A0A0K8RIE5 – Putative til domain protein, Ixodes ricinus

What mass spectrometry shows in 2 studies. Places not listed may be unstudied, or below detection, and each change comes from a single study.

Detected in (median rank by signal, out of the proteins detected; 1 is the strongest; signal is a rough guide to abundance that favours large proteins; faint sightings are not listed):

  eggs	#14 of 210 (1 study)

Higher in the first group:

  arginine kinase RNAi knockdown vs GFP control RNAi, in egg clutches of Ixodes ricinus females: 2-fold (n=3)
  4 days after detachment vs unfed, in midgut of adult female Ixodes ricinus ticks: quantified only in 4 days after detach (n=3)
  6 days after detachment vs unfed, in midgut of adult female Ixodes ricinus ticks: quantified only in 6 days after detach (n=3)
  11 days after detachment vs unfed, in midgut of adult female Ixodes ricinus ticks: quantified only in 11 days after detach (n=3)